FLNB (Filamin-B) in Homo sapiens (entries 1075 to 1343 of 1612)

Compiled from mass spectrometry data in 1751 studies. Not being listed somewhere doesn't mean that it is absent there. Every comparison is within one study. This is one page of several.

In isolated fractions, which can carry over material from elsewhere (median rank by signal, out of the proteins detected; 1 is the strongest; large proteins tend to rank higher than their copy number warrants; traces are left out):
- HEK293 cells, nucleus — rank 110 of 1200 (1 study)
- RT4 cells, amyloid fraction — rank 120 of 1300 (1 study)
- A549 cells, cytosol — rank 50 of 240 (1 study)
- BV-173 cells, cell surface — rank 160 of 2500 (1 study)
- HEK293 cells, culture medium — rank 140 of 1900 (2 studies, 100 to 190)
- MIA PaCa-2 cells, membranes — rank 160 of 2300 (1 study)
- HCT116 cells, culture medium — rank 160 of 2400 (2 studies, 80 to 250)
- Jurkat cells, nucleus — rank 150 of 1900 (1 study)
- amniotic mesenchymal stem cells, culture medium — rank 110 of 970 (1 study)
- HCT116 cells, nucleus — rank 190 of 3100 (4 studies, 5 to 210)
- HCC4018 cells, culture medium — rank 130 of 1500 (1 study)
- A431 cells, culture medium — rank 120 of 1100 (1 study)
- HEK293T cells, microsomes — rank 280 of 6400 (1 study)
- HAP1 cells, nucleus — rank 180 of 2400 (1 study)
- iPSC-derived cardiac fibroblast matrix, decellularized extracellular matrix — rank 270 of 5700 (1 study)
- MDA-MB-231 cells, cell surface — rank 76 of 450 (1 study)
- MOLM-14 cells, extracellular vesicles — rank 200 of 2800 (1 study)
- H69AR cells, membranes — rank 110 of 830 (1 study)
- liver, RIPA-insoluble fraction — rank 160 of 1600 (1 study)
- TOM-1 cells, cell surface — rank 190 of 2300 (1 study)
- NCI-H2081 cells, culture medium — rank 150 of 1400 (1 study)
- HCT116 cells, membranes — rank 220 of 3100 (2 studies, 180 to 270)
- HEK293 cells, cytosol — rank 240 of 3500 (1 study)
- Expi293F cells, extracellular vesicles — rank 220 of 2900 (1 study)
- SUP-B15 cells, cell surface — rank 200 of 2300 (1 study)
- glioblastoma cells, mitochondria-associated membranes — rank 370 of 7500 (1 study)
- osteochondral explant culture medium, culture medium — rank 91 of 450 (1 study)
- HF-TERT fibroblasts, cell surface (Homo sapiens with human cytomegalovirus) — rank 180 of 1700 (1 study)
- A549 cells, late endosomes (Homo sapiens with Influenza A virus) — rank 370 of 7200 (1 study)
- MCF10A cells, extracellular vesicles — rank 160 of 1300 (2 studies, 120 to 200)
- umbilical vein endothelial cells, mitochondria (Homo sapiens with Acinetobacter baumannii) — rank 220 of 2600 (1 study)
- bronchoalveolar lavage fluid, depleted of abundant proteins — rank 190 of 1700 (1 study)
- HEK293T cells, REEP5-positive ER membrane vesicles — rank 280 of 3700 (1 study)
- 3D bone model, culture medium — rank 220 of 2300 (1 study)
- RPE-1 cells, culture medium — rank 94 of 410 (1 study)
- angular gyrus, sarkosyl-insoluble fraction — rank 400 of 7500 (1 study)
- MHCC97L cells, culture medium — rank 160 of 1100 (1 study)
- myotubes, culture medium — rank 240 of 2500 (1 study)
- HepG2 cells, culture medium — rank 160 of 1100 (1 study)
- MDA-MB-231 cells, nucleus — rank 330 of 4600 (1 study)
- AMO-1 cells, cell surface — rank 250 of 2400 (2 studies, 160 to 340)
- NCCIT cells, membranes — rank 300 of 3400 (1 study)
- coronary artery endothelial cells, nucleus — rank 180 of 1200 (1 study)
- H1299 cells, nuclear inclusions — rank 300 of 3300 (1 study)
- MDA-MB-231 cells, membranes — rank 360 of 4300 (1 study)
- U937 cells, culture medium — rank 250 of 2100 (1 study)
- BxPC-3 cells, extracellular vesicles (Homo sapiens with Rattus norvegicus) — rank 170 of 960 (1 study)
- RPE-1 cells, cell-derived extracellular matrix — rank 190 of 1200 (1 study)
- carotid atherosclerotic plaque, extracellular vesicles — rank 170 of 900 (1 study)
- Man-13 embryonic stem cells, culture medium — rank 270 of 2300 (1 study)
- kidney organoids, extracellular matrix — rank 340 of 3500 (1 study)
- IMR-90 cells, soluble fraction — rank 490 of 7100 (1 study)
- LN-18 cells, culture medium — rank 130 of 510 (1 study)
- HEK293F cells, nucleus — rank 420 of 5100 (1 study)
- blood plasma, depleted of abundant proteins — rank 300 of 2600 (4 studies, 130 to 580)
- appendix, lysosome-enriched fraction — rank 280 of 2100 (1 study)
- liver, RIPA-soluble fraction — rank 280 of 2200 (1 study)
- adipose-derived mesenchymal stromal cells, culture medium — rank 180 of 880 (3 studies, 150 to 480)
- MCF7 cells, nucleus — rank 190 of 980 (1 study)
- MOLM-13 cells, mitochondria — rank 280 of 2100 (1 study)
- breast fibroblasts, extracellular vesicles — rank 270 of 1900 (1 study)
- BEAS-2B cells, cytoplasm — rank 380 of 3800 (1 study)
- aorta, heparin cation exchange peak — rank 270 of 1900 (1 study)
- HEK293 cells, mitochondria — rank 350 of 3100 (6 studies, 140 to 1300)
- mesenchymal stromal cells, extracellular vesicles — rank 300 of 2200 (1 study)
- HEK293F cells, cytoplasm — rank 490 of 5700 (1 study)
- vascular smooth muscle cells, extracellular vesicles — rank 310 of 2300 (2 studies, 48 to 580)
- THP-1 macrophages, culture medium — rank 230 of 1200 (1 study)
- C-33 A cells, cytoplasm — rank 320 of 2300 (1 study)
- T47D cells, mitochondria — rank 310 of 2100 (1 study)
- aortic valve, extracellular vesicles — rank 200 of 900 (1 study)
- monocyte-derived macrophages, cell surface — rank 200 of 890 (1 study)
- plasma cells, cell surface — rank 410 of 3500 (1 study)
- LAPC-4 cells, extracellular vesicles — rank 530 of 5600 (1 study)
- U2OS cells, mitochondria-enriched membranes — rank 450 of 3900 (1 study)
- skin, amyloid fibril extract — rank 310 of 1900 (1 study)
- cardiac progenitor cells, extracellular vesicles — rank 240 of 1100 (1 study)
- HepaRG cells, culture medium — rank 190 of 640 (1 study)
- liver, microsomes — rank 460 of 3800 (1 study)
- BxPC-3 cells, extracellular vesicles — rank 450 of 3600 (2 studies, 160 to 750)
- AC16 cells, extracellular vesicles — rank 340 of 2000 (1 study)
- KOPN-8 cells, cell surface — rank 350 of 2100 (1 study)
- HaCaT cells, cell surface — rank 250 of 1100 (1 study)
- virions (Human betaherpesvirus 5 with Homo sapiens) — rank 370 of 2300 (2 studies, 360 to 380)
- placental mesenchymal stromal cells, extracellular vesicles — rank 230 of 880 (1 study)
- HEK293T cells, extracellular vesicles — rank 500 of 4200 (1 study)
- brain, sarkosyl-insoluble fraction — rank 390 of 2500 (1 study)
- HCT116 cells, mitochondria — rank 420 of 2700 (1 study)
- aorta, whole extract — rank 360 of 2000 (1 study)
- T24 cells, extracellular matrix — rank 240 of 880 (1 study)
- HEK293 cells, chromatin — rank 550 of 4500 (1 study)
- adipocytes, culture medium — rank 340 of 1600 (1 study)
- amniotic fluid, extracellular vesicles — rank 490 of 3400 (3 studies, 330 to 640)
- colorectal cancer organoids, culture medium — rank 530 of 3700 (1 study)
- fibroblasts, mitochondria-enriched membranes — rank 490 of 3100 (1 study)
- stomach, ultrafiltrate below 10 kDa — rank 370 of 1700 (1 study)
- aorta, anion exchange late peak — rank 310 of 1200 (1 study)
- K562 cells, lysosomes — rank 570 of 3700 (1 study)
- foreskin fibroblasts, cytoplasm — rank 720 of 5900 (1 study)
- MDS-L cells, nucleus — rank 460 of 2400 (1 study)
- virions (Zaire ebolavirus with Homo sapiens) — rank 540 of 3300 (1 study)
- aorta, anion exchange early peak — rank 330 of 1200 (1 study)
- blood, depleted of abundant proteins — rank 320 of 1100 (1 study)
- HEK293T cells, lysosomes — rank 510 of 2700 (1 study)
- T128 cells, cell surface — rank 520 of 2800 (1 study)
- SK-N-AS cells, plasma membrane — rank 650 of 4400 (1 study)
- urine, extracellular vesicles — rank 370 of 1300 (2 studies, 290 to 450)
- lung, soluble fraction — rank 510 of 2300 (1 study)
- HEK293 cells, Sarkosyl-soluble fraction — rank 620 of 3300 (1 study)
- induced pluripotent stem cells, mitochondria-enriched membranes — rank 620 of 3300 (1 study)
- SiHa cells, cytoplasm — rank 510 of 2200 (1 study)
- OMM2.5 cells, extracellular vesicles — rank 440 of 1600 (1 study)
- AGS cells, extracellular vesicles (Homo sapiens with Helicobacter pylori) — rank 450 of 1600 (1 study)
- MEG-01 cells, secretome — rank 560 of 2300 (1 study)
- BLaER1 cells, chromatin — rank 850 of 4800 (1 study)
- white matter, extracellular vesicles — rank 740 of 3500 (1 study)
- MIHA cells, extracellular vesicles — rank 530 of 1800 (1 study)
- K562 cells, lysosomal insoluble fraction — rank 770 of 3600 (1 study)
- HEK293 cells, nucleoplasm — rank 800 of 3700 (2 studies, 620 to 990)
- HEK293F cells, cytosol — rank 710 of 2900 (1 study)
- HEK293F cells, microsomes — rank 790 of 3500 (1 study)
- retina, RIPA buffer extract — rank 910 of 4600 (1 study)
- hippocampus, lysis buffer extract — rank 910 of 4300 (1 study)
- KE-37 cells, centrosomes — rank 800 of 3000 (1 study)
- U2OS cells, mitochondrial membranes — rank 920 of 3600 (1 study)
- retina, lysis buffer extract — rank 1100 of 4400 (1 study)
- rhabdomyosarcoma cells, membranes — rank 1100 of 4500 (1 study)
- SHEP21N cells, membranes — rank 950 of 3200 (1 study)
- hippocampus, RIPA buffer extract — rank 1100 of 4200 (1 study)
- NBL-S cells, plasma membrane — rank 1300 of 4800 (1 study)
- brain white matter, myelin — rank 1300 of 4600 (1 study)
- IMR-90 cells, insoluble fraction — rank 1800 of 7300 (1 study)

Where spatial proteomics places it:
- cytosol — U2OS cells, NCI-H2009 cells, SGBS adipocytes, SGBS preadipocytes, THP-1 cells, iNeurons, A549 cells
- plasma membrane (UniProt gives cytoplasm and cell cortex) — MRC-5 cells, HFFF2 cells, fibroblasts
- actin cytoskeleton — U2OS cells, HEK293 cells

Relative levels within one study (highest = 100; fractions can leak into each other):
- thyroid cancer cells 100, prostate cancer cell lines 88, pancreas cancer cell lines 86, kidney cancer cell lines 84, down to haematopoietic and lymphoid cancer cell lines 17
- HBMEC/ciB cells plasma membrane 100, HBMEC/ciB cells crude membranes 65, hCMEC/D3 cells plasma membrane 64, hCMEC/D3 cells crude membranes 43
- HCC1937 cells 100, HCC1954 cells 80, HCC1569 cells 77, SK-BR-3 cells 70, down to HCC1187 cells 40
- BT-20 cells 100, HCC1143 cells 85, HCC1419 cells 70, SUM149PT cells 61, down to MDA-MB-157 cells 43
- MDA-MB-231 cells 100, HCC1599 cells 74, HCC1937 cells 44, SUM185PE cells 38, down to MDA-MB-453 cells 14
- induced pluripotent stem cells 100, neural progenitor cells 17, cortical neurons 2
- hepatic stellate cells 100, liver sinusoidal endothelial cells 79, hepatocytes 60, Kupffer cells 23
- HT-29 cells 100, RKO cells 58, induced pluripotent stem cells 52
- embryoid bodies 100, foreskin fibroblasts 57, embryonic stem cells 52
- ECRF24 cells 100, ACHN cells 44, Caki-2 cells 31, A-498 cells 25, down to Caki-1 cells 18
- BV-173 cells cell surface 100, TOM-1 cells cell surface 91, SUP-B15 cells cell surface 88, KOPN-8 cells cell surface 43, down to REH cells cell surface 3
- ML-2 cells 100, OCI-AML2 cells 80, MM1 cells 66, EOL-1 cells 58, down to HL-60 cells 6
- RPMI-7951 cells 100, SK-MEL-3 cells 64, G-361 cells 48, A375 cells 35, down to SH-4 cells 5
- COG-LL-317 cells 100, Jurkat cells 69, ALL-PO cells 63, Kasumi-10 cells 62, down to COG-LL-394h cells 9
- SU.86.86 cells 100, KYSE-270 cells 34, COR-L24 cells 29, TT cells 9
- AsPC-1 cells 100, Hs 766T cells 68, PL45 cells 43, MIA PaCa-2 cells 30
- embryonic stem cells 100, 2102Ep cells 62, foreskin fibroblasts 7
- PNT2 cells membranes 100, Caco-2 cells membranes 53, SK-BR-3 cells membranes 25
- MKN cells 100, HFE cells 94, NUGC cells 12
- HUVEC 100, iPSC-derived endothelial cells 77, induced pluripotent stem cells 15
- fractions of trophectoderm stem cells: whole 100, extracellular vesicles 51, nanovesicles 41
- CAL-33 cells 100, Jurkat cells 60, SK-N-AS cells 54, HEK293T cells 38
- stromal vascular fraction 100, white adipose tissue 63, adipocytes 15
- RPE1 cells 100, U2OS cells 90, HCT116 cells 39, HEK293T cells 29
- SNU-182 cells 100, HuH-1 cells 89, SNU-387 cells 80, Huh7 cells 71, down to PLC/PRF/5 cells 2
- SK-MEL-147 cells 100, NCI-H2030 cells 89, NCI-H1975 cells 78, LPS141 cells 76, down to K562 cells 17
- U266 cells extracellular vesicles 100, H929 cells extracellular vesicles 72, MM.1S cells extracellular vesicles 1
- HPAC cells 100, SW1990 cells 62, AsPC-1 cells 47, Panc 10.05 cells 27, down to MIA PaCa-2 cells 17
- GAMG cells 100, A549 cells 81, HepG2 cells 30, U2OS cells 27, down to K562 cells 10
- SNU-182 cells 100, HuH-1 cells 90, SNU-387 cells 80, Huh7 cells 71, down to PLC/PRF/5 cells 2
- NCI-H1975 cells culture medium 100, NCI-H1437 cells culture medium 49, NCI-H23 cells culture medium 20
- GIN31 cells 100, astrocytes 70, GIN8 cells 17
- GIN31 cells membranes 100, astrocytes membranes 99, GIN8 cells membranes 23
- CaOV3 cells 100, SK-OV-3 cells 79, JHOC-5 cells 67, IGROV1 cells 63, down to A2780 cells 7
- gastric tumor stroma 100, gastric tumor tissue 19, gastric tumor tissue immune cells 17
- MCF-12F cells mitochondria 100, MDA-MB-231 cells mitochondria 28, T47D cells mitochondria 6
- K562 cells 100, NOMO-1 cells 81, MOLM-16 cells 42
- MDA-MB-231 cells 100, MCF10A cells 57, BT-549 cells 21
- fractions of MDA-MB-231 cells: large extracellular vesicles 100, blebbisomes 84, motile vesicles 80, small extracellular vesicles 26

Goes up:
- 22Rv1 prostate cancer cells vs benign RWPE-1 cells, both in MEM, in human 22Rv1 prostate cancer cells vs human RWPE-1 benign prostate epithelial cells: 3× (n=3)
- auranofin vs untreated control, in human A375 melanoma cells: 1.7× (n=3)
- CR-1-31-B (10 nM, 36 h) vs DMSO, in human A375 melanoma cells: 1.5× (n=4)
- TGF-β1 (2 ng/ml, days 7-13) vs untreated, both at day 13, in primary human alveolar type 2 epithelial cells cultured in decellularized human lung slices (newly synthesized proteins): 2× (n=4)
- term vs second trimester gestation, in extracellular vesicles isolated from human amniotic fluid: 3.1× (n=6)
- osteogenic induction for 14 days vs growth medium (day 0), mock control cells, in human ASC/TERT1 adipose-derived mesenchymal stem cells carrying an empty vector: 1.6× (n=3)
- 24 h after induction vs uninduced, both DMSO vehicle, in chromatin fraction of human BLaER1 cells: 1.5× (n=3)
- 7 days storage vs immediate processing, citrate tube, in large extracellular vesicles isolated from blood plasma of healthy adults: quantified only in Citrate 7 d (n=3)
- SARS-CoV-2 infection (24 h) vs mock, in human Calu-3 cells: 1.3× (n=3)
- iTreg vs Th0 polarization, both at 5 days, in human CD4+ T cells isolated from blood and cultured in vitro: 1.3× (n=3)
- differentiated cells vs stem cells, in differentiated epithelial cells of human colon organoids grown in vitro vs stem cells of human colon organoids grown in vitro: 1.9× (n=3)
- p62 knockdown vs control shRNA, in cultured human cancer cells carrying mutant p53 R273H: 1.5× (n=2)
- p53 and p62 double knockdown vs control shRNA, in cultured human cancer cells carrying mutant p53 R273H: 1.5× (n=2)
- 60 days of differentiation vs undifferentiated stem cells, in human neocortex-derived neuroepithelial stem cell cultures: 2.7× (n=3)
- 90 days of differentiation vs undifferentiated stem cells, in human neocortex-derived neuroepithelial stem cell cultures: 1.5× (n=3)
- 120 days of differentiation vs undifferentiated stem cells, in human neocortex-derived neuroepithelial stem cell cultures: 1.6× (n=2)
- embryoid body differentiation vs undifferentiated stem cells, in embryoid bodies differentiated from human H9 embryonic stem cells vs human H9 embryonic stem cells: 1.3× (n=3)
- embryoid body differentiation vs undifferentiated stem cells, in embryoid bodies differentiated from human HS980 embryonic stem cells vs human HS980 embryonic stem cells: 1.9× (n=3)
- DAP5 shRNA knockdown vs non-targeting shRNA, in human H9 embryonic stem cells grown on Matrigel after passage on mouse feeder fibroblasts: 1.9× (n=4)
- Barrett's esophagus vs normal esophagus, in esophageal biopsies from humans: 3.4× (n=5)
- doxycycline-induced EWSR1-FLI1 knockdown vs untreated, in human EW-1 Ewing sarcoma cells with doxycycline-inducible EWSR1-FLI1 shRNA: 1.6× (n=3)
- doxycycline-induced EWSR1-ERG knockdown vs untreated, in human EW-3 Ewing sarcoma cells with doxycycline-inducible EWSR1-ERG shRNA: 1.9× (n=3)
- doxycycline-induced EWSR1-FLI1 knockdown vs untreated, in human EW-7 Ewing sarcoma cells with doxycycline-inducible EWSR1-FLI1 shRNA: 1.6× (n=3)
- neoplastic parenchyma vs histologically healthy acinar parenchyma, in microdissected parenchymal regions of pancreas from pancreatic ductal adenocarcinoma patients: 1.8× (n=9)
- hydrocortisone (2.75 µM, 48 h) vs vehicle, in human H1944 lung adenocarcinoma cells grown after hormone deprivation: 1.5× (n=3)
- gefitinib-resistant HCC827/GR vs parental HCC827, in human HCC827 lung adenocarcinoma cells: 3.4× (n=3)
- ATP5F1B knockout vs wild type, in human HEK293 cells: 1.7× (n=3)
- PNPLA3-I148M vs wild-type PNPLA3, both treated with oleic acid for 16 h, in human Hep3B hepatoma cells with endogenous PNPLA3 (HiBiT-tagged): 1.3× (n=8)
- day 12 of hepatogenic differentiation vs day 0 undifferentiated, in human induced pluripotent stem cells undergoing hepatogenic differentiation: 2.4× (n=4)
- day 12 of HC3X differentiation vs day 0 undifferentiated, in human induced pluripotent stem cells undergoing hepatogenic differentiation: 3.3× (n=4)
- day 20 of HC3X differentiation vs day 0 undifferentiated, in human induced pluripotent stem cells undergoing hepatogenic differentiation: 3.9× (n=4)
- miR-940 overexpression vs control pre-miR transfection, in human HT-1080 fibrosarcoma cells: 1.6× (n=4)
- PHD2 and GSTP1 double knockout vs control, in human HT29 colorectal cancer cells: 2.2× (n=3)
- Zika virus infection vs mock, in empty-vector control cells, in human Huh7.5 hepatoma cells transduced with lentivirus: 1.7× (n=4)
- dengue virus 2 infection vs mock, in empty-vector control cells, in human Huh7.5 hepatoma cells transduced with lentivirus: 1.7× (n=5)
- induced hepatocytes vs iPSCs, both control, in induced hepatocytes differentiated from human iPSCs in culture vs human induced pluripotent stem cells: 6.4× (n=5)
- day 1 vs day 0 of neuronal differentiation, in H9 human embryonic stem cells differentiating into induced neurons by NGN2 induction: 1.4× (n=2)
- aneurysm tissue without thrombus vs control aorta, in infrarenal abdominal aorta tissue from human adults: 2× (n=5)
- pro-fibrotic conditions (no bFGF, higher seeding density) vs control (bFGF), in decellularized extracellular matrix deposited by iPSC-derived cardiac fibroblasts: 4.9× (n=3)
- iPSC-derived endothelial cells (day 21) vs undifferentiated iPSCs, in human iPSC-derived endothelial cells vs human induced pluripotent stem cells: 5.3× (n=3)
- day 17 of differentiation vs day 0, in human induced pluripotent stem cells differentiated into keratinocytes in culture: 5.2× (n=5)
- H1N1 (MOI 5, 5 days) vs mock infection, in human iPSC-derived (KOLF2.1J) neurons differentiated for 21 days: 1.5× (n=3)
- day 4 of differentiation vs day 0 iPSCs, in human Ff-I01 iPSCs differentiated into hepatocyte-like cells in 2D culture: 4.2× (n=2)
- day 7 of differentiation vs day 0 iPSCs, in human Ff-I01 iPSCs differentiated into hepatocyte-like cells in 2D culture: 3.6× (n=3)
- day 9 of differentiation vs day 0 iPSCs, in human Ff-I01 iPSCs differentiated into hepatocyte-like cells in 2D culture: 3.3× (n=3)
- day 11 of differentiation vs day 0 iPSCs, in human Ff-I01 iPSCs differentiated into hepatocyte-like cells in 2D culture: 4.2× (n=3); this study has 3 more such comparisons
- apical-out suspension culture vs Matrigel culture, both in differentiation medium for 6 days, in human jejunal enteroids derived from adult stem cells: 1.9× (n=4)
- chronic BRAF-inhibitor resistant vs parental, both DMSO-treated, in human K029A melanoma cells: 8.1× (n=3)
- MYLIP knockdown vs non-targeting control, in lysosomes isolated by Lyso-IP from human K562 CRISPRi cells (total lysosomal extract): 1.4× (n=3)
- day 34 vs day 22 of differentiation, in kidney organoids differentiated from human induced pluripotent stem cells: 1.9× (n=3)
- bicalutamide-resistant vs parental, in human LNCaP prostate cancer cells grown in 2D culture: 1.7× (n=3)
- apalutamide-resistant vs parental, in human LNCaP prostate cancer cells grown in 2D culture: 1.7× (n=3)
- bicalutamide-resistant vs parental, in human LNCaP prostate cancer cells grown as 3D organoids in matrix: 1.6× (n=4)
- 10 nM R1881 vs ethanol vehicle, in human LNCaP cells grown in charcoal-stripped serum medium: 1.7× (n=3)
- day 15 of differentiation vs day 0, wild type, in human LUHMES cells differentiated towards neurons in culture: 2.9× (n=3)
- CL1-5 cell line vs CL1-0 cell line, in membrane proteins from human lung adenocarcinoma cell lines: 4.1× (n=3)
- TGF-β1 (10 days) vs untreated, in human MCF10A cells: 1.7× (n=2)
- coculture with M1B26 cells (bulk red cells) vs MCF10A cells alone, in FACS-sorted red-labelled human MCF10A breast epithelial cells: 1.5× (n=5)
- palbociclib (7 days) vs DMSO, in serum-containing medium, in human MDA-MB-231 breast cancer cells: 2× (n=2)
- palbociclib (7 days) vs DMSO, serum-free medium for the last 24 h, in human MDA-MB-231 breast cancer cells: 1.7× (n=3)
- palbociclib (7 days) vs DMSO, in serum-free culture medium of human MDA-MB-231 breast cancer cells: 2.1× (n=3)
- TR-57 (150 nM, 48 h) vs DMSO vehicle, in human MDA-MB-231 triple-negative breast cancer cells: 1.6× (n=11)
- MDA-MB-231 triple-negative breast cancer cells vs non-tumorigenic MCF-10A cells, in human MDA-MB-231 breast cancer cells vs human MCF-10A breast epithelial cells: 1.8× (n=9)
- CPYPP (10 µM, 24 h) vs untreated, in human MDA-MB-435 cells: 1.6× (n=2)
- doxycycline-induced EWSR1-FLI1 knockdown vs untreated, in human MHH-ES-1 Ewing sarcoma cells with doxycycline-inducible EWSR1-FLI1 shRNA: 1.5× (n=3)
- RMC-7977 (168 h) vs DMSO, in human PANC-1 pancreatic cancer cells: 2.1× (n=3)
- pancreatic ductal adenocarcinoma vs normal, in formalin-fixed paraffin-embedded pancreas tissue from people: 3.1× (n=9)
- 500 nM brequinar (7 days) vs DMSO, in human PaTu-8902 pancreatic cancer cells: 1.4× (n=3)
- 5 uM brequinar (7 days) vs DMSO, in human PaTu-8902 pancreatic cancer cells: 1.8× (n=3)
- PC3 prostate cancer cells vs benign RWPE-1 cells, both in MEM, in human PC3 prostate cancer cells vs human RWPE-1 benign prostate epithelial cells: 5.9× (n=3)
- doxycycline-induced EWSR1-FLI1 knockdown vs untreated, in human POE Ewing sarcoma cells with doxycycline-inducible EWSR1-FLI1 shRNA: 1.9× (n=3)
- doxycycline-induced EWSR1-FLI1 knockdown vs untreated, in human RD-ES Ewing sarcoma cells with doxycycline-inducible EWSR1-FLI1 shRNA: 2.6× (n=3)
- 48 h after enzymatic dissociation vs undissociated monolayer, in human induced pluripotent stem cell-derived retinal pigment epithelium monolayers: 1.5× (n=3)
- palbociclib 6 days vs 2 days, in human RPE1 cells arrested in G1 with palbociclib: 1.3× (n=3)
- retinoic acid (7 days) vs vehicle, in human SH-SY5Y neuroblastoma cells: 1.8× (n=3)
- heterozygous USP7 knockout vs wild type, differentiated, in human SH-SY5Y neuroblastoma cells: 1.6× (n=3)
- FT671 vs DMSO, undifferentiated, in human SH-SY5Y neuroblastoma cells: 1.6× (n=3)
- retinoic acid in 10% FBS for 6 days vs undifferentiated, in human SH-SY5Y neuroblastoma cells: 2.2× (n=3)
- retinoic acid then retinoic acid plus TPA in 10% FBS for 6 days vs undifferentiated, in human SH-SY5Y neuroblastoma cells: 1.5× (n=3)
- differentiation for 10 days vs undifferentiated, wild type, in human SH-SY5Y neuroblastoma cells: 7.3× (n=3)
- 7 days after wounding vs 1 day after wounding, in full-thickness skin biopsies from leg wounds of healthy older adults: 1.4× (n=14)
- 500 nM decitabine vs untreated, in human SKOV3-IP1 ovarian cancer cells: 1.6× (n=3)
- leiomyosarcoma vs undifferentiated pleomorphic sarcoma, in formalin-fixed paraffin-embedded soft tissue sarcoma tumours from patients: 2.6× (n=10)
- acidic pH 6.4 vs pH 7.4, both in hypoxia, in human SW1222 colorectal cancer cells: 1.5× (n=3)
- OGT knockdown vs scramble siRNA, both with oxaliplatin, in human SW620 colorectal cancer cells: 1.8× (n=3)
- semantic dementia vs non-demented controls, in laser-microdissected grey matter of temporal cortex from human post-mortem brain: 1.8× (n=22)
- TNF plus cycloheximide (24 h) vs before treatment, in culture supernatant of human THP-1 cells: 1.7× (n=4)
- U266 EVs vs MM.1s EVs, in extracellular vesicles from human U266 multiple myeloma cells vs extracellular vesicles from human MM.1s multiple myeloma cells: 210× (n=3)
- CPSF6 knockdown vs non-silencing control, both at 39 °C, in human U-2 OS osteosarcoma cells: 1.6× (n=4)
- recipients 4 weeks after transplantation vs donors before transplantation, in urine of people in living kidney transplantation: 1.6× (n=23)
- aging vs control, in human WI-38 fibroblast cells: 1.5×

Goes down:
- long-term zinc treatment vs untreated, in human 22Rv1 prostate cancer cells: 1.8× (n=3)
- dBET6-resistant vs parental, in human A1847 ovarian cancer cells: 2× (n=4)
- thalidomide-degrader-resistant vs parental, in human A1847 ovarian cancer cells: 1.8× (n=4)
- Crohn's disease affected area vs control, in ascending colon biopsies from pediatric patients: 1.7× (n=32)